# Peroxisomal N(1)-acetyl-spermine/spermidine oxidase (PAOX), Bos taurus [Q865R1]

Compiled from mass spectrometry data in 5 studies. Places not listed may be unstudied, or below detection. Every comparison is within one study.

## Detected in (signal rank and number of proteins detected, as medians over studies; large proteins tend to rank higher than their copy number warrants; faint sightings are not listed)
* submandibular gland | #1300 of 3100 (1 study)
* sperm | #1200 of 2100 (2 studies, 1100 to 1300)
* myoblasts | #2200 of 4800 (1 study)
* kidney | #3100 of 5200 (1 study)